SAUSA300_0540 HAD-superfamily hydrolase, subfamily IA, variant 1, Staphylococcus aureus [A0A0H2XFV1]

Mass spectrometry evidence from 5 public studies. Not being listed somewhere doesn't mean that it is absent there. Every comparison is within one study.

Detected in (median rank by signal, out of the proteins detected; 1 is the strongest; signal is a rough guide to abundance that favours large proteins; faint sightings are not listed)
  cultured cells  rank 580 of 1700 (4 studies, 480 to 640)

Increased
  Staphylococcus aureus USA300 LAC wild-type cells grown in TSB | 500 µM 2,2-dipyridyl (6 h) vs untreated | 1.7-fold (n=3)
  Staphylococcus aureus USA300 JE2 cultures in BHI broth | cefazolin (16 µg/mL) vs untreated | 2.7-fold (n=3)

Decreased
  secreted proteins from Staphylococcus aureus USA300 LAC cultures grown in TSB | 6 h vs 3 h of growth | 1.7-fold (n=4)

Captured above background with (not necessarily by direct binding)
  Staphylococcus aureus USA300 Lac (JE2) cells, UV-irradiated, biotin-clicked and streptavidin-enriched | 6 µM L15 probe vs DMSO | 2.8-fold (n=4)